**GLOBIN domain-containing protein (A0A2R8Y7X9), Homo sapiens**

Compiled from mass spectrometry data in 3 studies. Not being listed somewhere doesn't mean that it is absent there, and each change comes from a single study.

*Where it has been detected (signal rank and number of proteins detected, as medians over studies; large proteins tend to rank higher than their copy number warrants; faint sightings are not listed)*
* kidney perfusate  no. 120 of 310 (1 study)
* uterine fluid  no. 670 of 2400 (1 study)

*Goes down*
* triple-negative breast tumor vs matched adjacent non-tumor tissue, in surgically resected breast tissue from patients with triple-negative breast cancer: 3.3× (n=9)